Outer membrane protein, OmpA family (PP_1087), Pseudomonas putida

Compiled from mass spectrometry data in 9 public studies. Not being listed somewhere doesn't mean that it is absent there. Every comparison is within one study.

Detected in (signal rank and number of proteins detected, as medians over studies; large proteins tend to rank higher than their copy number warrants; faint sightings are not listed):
- cultured cells: no. 1200 of 2100 (6 studies, 580 to 1900)

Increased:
- Pseudomonas putida KT2440 wild-type strain cultures | acetate vs glucose as carbon source | 20x (n=3)
- Pseudomonas putida KT2440 wild-type cells carrying plasmid pTE518 | 1 g/L isoprenol vs glucose | 2.2x (n=2)
- Pseudomonas putida KT2440 CRISPRi strains engineered for isoprenol production | CRISPRi PP_0368+PP_0812+PP_0814 vs control strain | 1.8x (n=3)

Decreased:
- engineered Pseudomonas putida KT2440 strain 2162 cells | fleQ deletion vs parent strain | quantified only in parent 2162 (n=4)
- engineered Pseudomonas putida KT2440 strain 2162 cells | gacA deletion vs parent strain | 2.7x (n=4)
- Pseudomonas putida KT2440 strain HGL0640 cultured in M9 glucose medium | isoprenol vs no isoprenol | 2.9x (n=3)
- cells of engineered Pseudomonas putida KT2440 strains | evolved strain LSM1 vs parental strain JE3692, both in glucose minimal medium | quantified only in Parental glucose (n=4)
- Pseudomonas putida KT2440 engineered strain 2595 | 48 h vs 8 h in tubes | 5.9x (n=3)